## Homo sapiens RGCC, Regulator of cell cycle RGCC

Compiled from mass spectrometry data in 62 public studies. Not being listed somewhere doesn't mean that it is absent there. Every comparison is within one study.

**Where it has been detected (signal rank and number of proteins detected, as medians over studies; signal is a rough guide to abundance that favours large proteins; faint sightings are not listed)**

  platelets  rank 580 of 3300 (6 studies, 520 to 2300)
  bone marrow reticulocytes  rank 740 of 1700 (1 study)
  blood platelets  rank 1200 of 3200 (3 studies, 590 to 2100)
  peripheral blood mononuclear cells  rank 1800 of 6300 (2 studies, 460 to 3200)
  dental pulp stem cells  rank 1600 of 4400 (1 study)
  lung  rank 2400 of 5800 (3 studies, 2100 to 2800)
  THP-1 macrophages  rank 2200 of 4800 (5 studies, 300 to 3300)
  monocyte-derived macrophages  rank 2200 of 4700 (4 studies, 1100 to 2700)
  vertebra bone marrow  rank 2700 of 5400 (1 study)
  pelvis bone marrow  rank 3000 of 5500 (1 study)
  articular chondrocytes  rank 3900 of 7200 (1 study)
  HUVEC  rank 3800 of 6500 (1 study)
  microglia  rank 4200 of 7200 (1 study)
  cultured adipocytes  rank 3800 of 6000 (1 study)
  vertebra  rank 3800 of 5700 (1 study)
  ovarian tumor  rank 4800 of 8900 (1 study)
  blood outgrowth endothelial cells  rank 5100 of 8300 (1 study)
  SaOS-2 cells  rank 4700 of 7000 (1 study)
  SW480 cells  rank 5900 of 8800 (2 studies, 5800 to 5900)
  endothelial colony forming cells  rank 5800 of 8300 (1 study)
  MDA-MB-231 cells  rank 6500 of 9400 (1 study)

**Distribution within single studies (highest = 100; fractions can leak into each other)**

  HCC1143 cells 100, HCC38 cells 16, MDA-MB-157 cells 15, CAL-51 cells 12, down to HCC1419 cells 4
  HCC1937 cells 100, HCC1599 cells 96, SUM185PE cells 78, MDA-MB-468 cells 46, down to MDA-MB-453 cells 23
  MN-60 cells 100, Jurkat cells 99, 380 cells 83, TMD5 cells 69, down to ALL-PO cells 4
  white adipose tissue 100, adipocytes 85, stromal vascular fraction 44
  bone marrow reticulocytes 100

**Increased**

  human A549 lung adenocarcinoma cells; dexamethasone (1 µM, 48 h) vs untreated: 9.6× (n=4)
  blood plasma fractions of elderly patients after depletion of abundant proteins; activated platelet-rich plasma vs platelet-poor plasma: 1.8× (n=32)
  FACS-sorted erythroid cells from in vitro differentiation of human CD34+ hematopoietic stem and progenitor cells; late basophilic stage vs proerythroblast/early basophilic stage: 1.7× (n=4)
  FACS-sorted erythroid cells from in vitro differentiation of human CD34+ hematopoietic stem and progenitor cells; polychromatophilic stage vs late basophilic stage: 2× (n=4)
  human HEK293T cells; MG132 vs DMSO in complete medium: 1.6× (n=4)
  human HEK293T cells; MLN4924 vs DMSO in complete medium: 1.7× (n=4)
  proliferative early-passage human IMR90 lung fibroblasts; serum starvation (0.01% FBS, 1 day) vs complete medium: quantified only in Starvation (n=3)

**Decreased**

  surgically resected breast tissue from patients with triple-negative breast cancer; triple-negative breast tumor vs matched adjacent non-tumor tissue: 3.8× (n=9)
  human HEK293T cells; miR-34a vs negative control siRNA: 1.4× (n=5)
  human HEK293T cells; cysteine-free medium vs complete medium (24 h): 1.6× (n=4)
  human HFF-1 foreskin fibroblasts; HCMV infection (72 h) vs mock, in wild-type cells: quantified only in WT mock 72h (n=4)
  human induced pluripotent stem cells 201B7 vs human dermal fibroblasts HDF1388 in culture; iPSC 201B7 vs parental dermal fibroblasts: quantified only in Fibroblasts (n=3)
  macrophages differentiated from human induced pluripotent stem cells; IL-4 (48 h) vs untreated: 2.4× (n=3)
  lung tissue of non-small cell lung cancer patients; lung tumor vs normal tumor-adjacent tissue: 2.7× (n=25)
  cultured human lung microvascular endothelial cells; TNF (24 h) vs untreated: 1.9× (n=3)
  early-stage non-small cell lung cancer tumours; large cell carcinoma vs adenocarcinoma: 1.3× (n=22)
  early-stage non-small cell lung cancer tumours; large cell neuroendocrine carcinoma vs adenocarcinoma: 1.5× (n=10)
  human monocyte-derived dendritic cells differentiated in culture from blood monocytes; LPS (4 h) vs untreated: 1.8× (n=5)
  PMA-differentiated human THP-1 macrophages; MVA infection (12 h) vs mock-infected (12 h): 5× (n=2)
  PMA-differentiated human THP-1 macrophages; MVA infection with cytosine arabinoside (12 h) vs mock-infected (12 h): 3.1× (n=2)
  human umbilical vein endothelial cells (HUVEC) cultured under flow or static conditions; laminar shear stress vs static: 2.8× (n=4)
  human umbilical vein endothelial cells (HUVEC) cultured under flow or static conditions; laminar vs oscillatory shear stress: 3.3× (n=4)

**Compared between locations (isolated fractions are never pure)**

  Homo sapiens; primary adipocytes vs stromal vascular fraction: 1.9× higher (n=7)
  Homo sapiens CD4+ T cells; nucleus vs cytosol, resting cells: 5× lower (n=3)
  Homo sapiens CD4+ T cells; membrane/organelle fraction vs cytosol, resting cells: 2.8× lower (n=3)
  extracellular vesicles from conditioned medium of human Jurkat cells; 30,000 g pellet vs 10,000 g pellet: 2.4× higher (n=3)
  extracellular vesicles from conditioned medium of human Jurkat cells; 100,000 g pellet vs 10,000 g pellet: 6× higher (n=3)
  Homo sapiens; whole adipose tissue vs stromal vascular fraction: 2.3× higher (n=7)

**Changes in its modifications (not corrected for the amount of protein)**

  S101 phosphorylation (Q9H4X1): human ML-1 cells; 10% serum (10 min) vs untreated: 20× lower (n=4)
  S107 phosphorylation (Q9H4X1): FACS-sorted erythroid cells from in vitro differentiation of human CD34+ hematopoietic stem and progenitor cells; orthochromatic stage vs polychromatophilic stage: 5.6× lower (n=4)
  S75 phosphorylation (Q9H4X1): washed blood platelets from healthy adult volunteers; CRP-XL (10 µg/ml, 5 min) vs resting: 1.6× lower (n=5)
  S87 phosphorylation (Q9H4X1): differentiated human SGBS adipocytes at day 12; 2 µM rosiglitazone vs solvent control: 3.2× higher (n=4)
  S87 phosphorylation (Q9H4X1): differentiated human SGBS adipocytes at day 12 vs human SGBS preadipocytes; differentiated adipocytes (solvent) vs preadipocytes: quantified only in solvent (n=4)
  S89 phosphorylation (Q9H4X1): human BL-2 Burkitt lymphoma cells; 30 min anti-IgM stimulation vs unstimulated, both with DMSO solvent: 1.8× higher (n=2)
  S89 phosphorylation (Q9H4X1): washed blood platelets from healthy adult volunteers; CRP-XL (10 µg/ml, 5 min) vs resting: 1.4× lower (n=5)
  S89 phosphorylation (Q9H4X1): differentiated human SGBS adipocytes at day 12; 2 µM rosiglitazone vs solvent control: 4.5× higher (n=4)
  S89 phosphorylation (Q9H4X1): differentiated human SGBS adipocytes at day 12 vs human SGBS preadipocytes; differentiated adipocytes (solvent) vs preadipocytes: quantified only in solvent (n=4)
  S91 phosphorylation (Q9H4X1): human BL-2 Burkitt lymphoma cells; 30 min anti-IgM stimulation vs unstimulated, both with DMSO solvent: 1.7× lower (n=2)
  S91 phosphorylation (Q9H4X1): human HepG2 cells; 10% serum (10 min) vs untreated: 2.6× lower (n=4)
  S91 phosphorylation (Q9H4X1): human ML-1 cells; 10% serum (10 min) vs untreated: 2.8× lower (n=4)
  S97 phosphorylation (Q9H4X1): human BL-2 Burkitt lymphoma cells; 30 min anti-IgM stimulation vs unstimulated, both with DMSO solvent: 2.4× higher (n=2)
  S97 phosphorylation (Q9H4X1): washed blood platelets from healthy adult volunteers; CRP-XL (10 µg/ml, 5 min) vs resting: 1.3× higher (n=5)
  S97 phosphorylation (Q9H4X1): human cardiac myocytes (HCM) in culture; 10% serum (10 min) vs untreated: 2.1× higher (n=4)
  S97 phosphorylation (Q9H4X1): FACS-sorted erythroid cells from in vitro differentiation of human CD34+ hematopoietic stem and progenitor cells; orthochromatic stage vs polychromatophilic stage: 3× higher (n=4)
  S97 phosphorylation (Q9H4X1): human HCT116 cells; Salmonella infection (30 min) vs uninfected: 1.6× higher (n=3)
  S97 phosphorylation (Q9H4X1): human ML-1 cells; 10% serum (10 min) vs untreated: 1.7× higher (n=4)
  T111 phosphorylation (Q9H4X1): FACS-sorted erythroid cells from in vitro differentiation of human CD34+ hematopoietic stem and progenitor cells; orthochromatic stage vs polychromatophilic stage: 3.1× lower (n=4)
  T99 phosphorylation (Q9H4X1): human BL-2 Burkitt lymphoma cells; 30 min anti-IgM stimulation vs unstimulated, both with DMSO solvent: 2.3× higher (n=2)